# Triticum aestivum XIPI – Xylanase inhibitor protein 1

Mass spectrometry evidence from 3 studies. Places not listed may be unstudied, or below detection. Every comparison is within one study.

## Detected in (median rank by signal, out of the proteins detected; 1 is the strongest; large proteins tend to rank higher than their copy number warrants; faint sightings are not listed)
- sourdough (microbial community with Triticum aestivum); no. 86 of 2500 (1 study)
- wheat flour; no. 80 of 1900 (1 study)
- sourdough bread (microbial community with Triticum aestivum); no. 110 of 1800 (1 study)
- yeast bread (Triticum aestivum with Saccharomyces cerevisiae); no. 120 of 1400 (1 study)
- leaf; no. 330 of 4100 (1 study)
- root; no. 1400 of 6100 (1 study)

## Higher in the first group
- leaves of hydroponically grown wheat seedlings (cultivar Leningradskaya 6); drought (20% PEG-6000, 8 days) vs control: 2.1× (n=3)